# Danio rerio ppip5k1b, Inositol hexakisphosphate and diphosphoinositol-pentakisphosphate kinase

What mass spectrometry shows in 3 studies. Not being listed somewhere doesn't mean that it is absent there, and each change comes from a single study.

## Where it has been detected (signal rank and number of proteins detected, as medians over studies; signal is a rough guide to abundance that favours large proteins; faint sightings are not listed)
ventricle: no. 900 of 5000 (1 study)
atrium: no. 1500 of 5300 (1 study)
liver: no. 3100 of 5200 (1 study)

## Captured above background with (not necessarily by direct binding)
AHA-labeled (4 mM, 48 h) vs unlabeled control [BONCAT (DBCO-agarose click) pull-downs from whole zebrafish larvae]: quantified only in AHA 48 h (n=3)